Zymomonas mobilis ZMO0639 (Uncharacterized protein)

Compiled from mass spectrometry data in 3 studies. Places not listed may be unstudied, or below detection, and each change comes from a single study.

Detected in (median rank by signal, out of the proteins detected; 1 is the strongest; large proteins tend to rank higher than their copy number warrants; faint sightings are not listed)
cultured cells	#950 of 1400 (1 study)

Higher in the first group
extracellular fraction (culture supernatant) of Zymomonas mobilis ZM4 expressing Caulobacter crescentus glycosyl hydrolase GH3; sucrose-adapted growth vs glucose growth: 1.5-fold (n=3)

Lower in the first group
cell pellets of Zymomonas mobilis ZM4 expressing Caulobacter crescentus glycosyl hydrolase GH3; sucrose-adapted growth vs glucose growth: 1.7-fold (n=3)
anaerobic minimal-medium cultures of Zymomonas mobilis ZM4 grown on glucose; ammonium-limited shift to N2 fixation (1 h) vs ammonium-replete control at 1 h: 1.6-fold (n=2)
Zymomonas mobilis ZM4 cultures grown anaerobically; 25% hydrolysate vs minimal medium: 2.4-fold (n=3)
Zymomonas mobilis ZM4 cultures grown anaerobically; 50% hydrolysate vs minimal medium: 1.6-fold (n=3)
Zymomonas mobilis ZM4 cultures grown anaerobically; 100% hydrolysate vs minimal medium: 1.6-fold (n=3)